CELE_F35F10.5 – DUF19 domain-containing protein in Caenorhabditis elegans

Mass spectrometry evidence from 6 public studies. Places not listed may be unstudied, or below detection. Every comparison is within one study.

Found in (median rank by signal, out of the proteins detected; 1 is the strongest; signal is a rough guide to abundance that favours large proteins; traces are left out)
  dauer larva | #1400 of 3100 (1 study)
  adult worm | #1200 of 1900 (1 study)
  whole animal | #1400 of 2200 (1 study)
  whole organism | #2500 of 4700 (2 studies, 2200 to 2900)
  larva | #2200 of 3300 (1 study)

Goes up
  adult day 5 vs adult day 1, in single whole adult Caenorhabditis elegans worms: 2x (n=11)
  tif-1A RNAi vs control RNAi at adult day 12, in whole adult Caenorhabditis elegans worms fed E. coli HT115: 1.8x (n=5)

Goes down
  mobility class C vs mobility class B, in single whole aged Caenorhabditis elegans worms: quantified only in Class B (n=10)